**nono-1 (NONO (Conserved nuclear protein, aka PSF) homolog) in Caenorhabditis elegans**

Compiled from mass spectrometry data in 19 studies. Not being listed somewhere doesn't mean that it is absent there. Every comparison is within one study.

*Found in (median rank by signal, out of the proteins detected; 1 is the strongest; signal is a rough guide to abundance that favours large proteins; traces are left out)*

• young adult	no. 1300 of 5200 (2 studies, 690 to 1900)
• whole animal	no. 1600 of 5000 (3 studies, 1500 to 1700)
• gonad	no. 1200 of 2500 (1 study)
• whole body	no. 1700 of 5100 (4 studies, 1700 to 2000)
• embryo	no. 1100 of 1900 (1 study)
• whole organism	no. 1700 of 4100 (6 studies, 1300 to 2100)
• dauer larva	no. 1700 of 3100 (1 study)
• larva	no. 2200 of 3300 (1 study)

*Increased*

• day 6 vs day 0, wild type [insoluble protein aggregates from Caenorhabditis elegans]: 2.1x (n=3)
• ufd-3 mutant vs wild type [whole Caenorhabditis elegans worms]: 1.5x (n=3)

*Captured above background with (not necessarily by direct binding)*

• anti-Lys48-linked polyubiquitin IP vs anti-FLAG control IP [immunoprecipitates from wild-type Caenorhabditis elegans at day 5 of adulthood]: 3.1x (n=3)
• UV-crosslinked vs non-crosslinked oligo(dT) capture, wild type [oligo(dT) pull-downs from young adult wild-type Caenorhabditis elegans worms]: 86x (n=2)
• UV-crosslinked vs non-crosslinked oligo(dT) capture, vhl-1(ok161) mutant [oligo(dT) pull-downs from young adult vhl-1(ok161) mutant Caenorhabditis elegans worms]: 20x (n=2)

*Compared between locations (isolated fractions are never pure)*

• gonad vs intestine, single-worm tissue [Caenorhabditis elegans]: 24x higher (n=6)
• gonad vs intestine, tissue pooled from five worms [Caenorhabditis elegans]: 15x higher (n=4)